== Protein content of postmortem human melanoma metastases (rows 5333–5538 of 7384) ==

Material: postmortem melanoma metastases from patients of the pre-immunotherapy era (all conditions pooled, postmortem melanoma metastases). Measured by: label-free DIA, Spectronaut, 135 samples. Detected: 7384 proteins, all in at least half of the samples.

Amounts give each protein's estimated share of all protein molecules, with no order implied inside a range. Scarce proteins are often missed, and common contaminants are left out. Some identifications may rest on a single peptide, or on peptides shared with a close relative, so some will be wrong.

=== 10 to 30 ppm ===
ABHD6
ACP5
ACP6
ADA2
ADH4
AHCTF1
AK6
AKAP13
ALOX5
AMDHD2
AMOTL2
ANKRD13A
AP4M1
ARFIP2
ARHGAP10
ARHGAP45
ARHGEF10L
ARHGEF40
ASB9
ASNS
ASRGL1
ATXN3
AUH
B3GLCT
BAG5
BCL7C
BHMT2
BMP1
BMS1
C17orf75
C2orf49
C7orf25
CADM1
CALCOCO2
CAMK1D
CAMLG
CBL
CCDC134
CCNL1
CCNT1
CDC45
CDH5
CERS6
CHD1L
CHD2
CHM
CLCN3
CMC4
CNOT11
COL11A1
CPN2
CRTC2
CRYM
CSTF2T
CYFIP2
DDX10
DHX38
DIDO1
DIS3L2
DOCK4
DOCK8
DPCD
ECSIT
EHMT1
ENPEP
ERCC2
F10
FAM135A
FAM83H
FES
GATC
GGA3
GPATCH4
GPR180
GSPT2
GTF2H4
GTF3C1
GTPBP3
HGD
HLA-DQB1
HTRA1
HYCC1
HYI
IGHV5-51
IGSF3
INHBE
INPPL1
ISCA1
ITSN2
IWS1
KAT2B
KAT7
KCTD15
KDELR3
KDM5C
KDM6B
LPXN
MACO1
MANBA
MAP3K20
MAPK8
MBD3
MCM3AP
Mgu
MINPP1
MLLT1
MMTAG2
MORF4L2
MPG
MPP2
MRPL30
MRPL54
MTA1
MTF2
MTFP1
MYEF2
MYL11
NAT14
NINJ1
NOL10
NOP9
NR2F2
OCIAD2
OGFOD1
P2RX4
P3H4
PCNT
PDCD11
PECR
PGLYRP1
PGM5
PHLDA3
PI4KB
PLIN4
POLB
POLD2
POLR3F
POM121C
PPHLN1
PPP3CB
PPP4R3A
PPP4R4
PRKAB2
PTP4A1
PTPN14
PTPRG
RAB11FIP5
RABEP2
RABEPK
RASA1
RASSF2
RBM45
RELL1
RFK
RILPL1
RIOK1
RMND1
RRAGC
RUFY2
SAMD9
SBF2
SCFD2
SDC2
SEC24A
SGF29
SLC12A2
SLC23A2
SLC5A3
SLMAP
SNCG
SPG7
STAB1
STAG1
STRBP
SUDS3
SYS1
TBC1D20
TCEAL4
TCF20
TCF25
TDRD7
TMEM184C
TMEM19
TNFAIP2
TOM1L1
TRIP12
TRMT2A
TRMT61B
TSPAN4
TTI2
TUBGCP3
UBAC2
UBP1
UXT
VAV1
VMA12
VPS37A
VPS8
WDR45
WDR45B
WDR7
XPC
YPEL5
YTHDC2
ZEB2
ZZZ3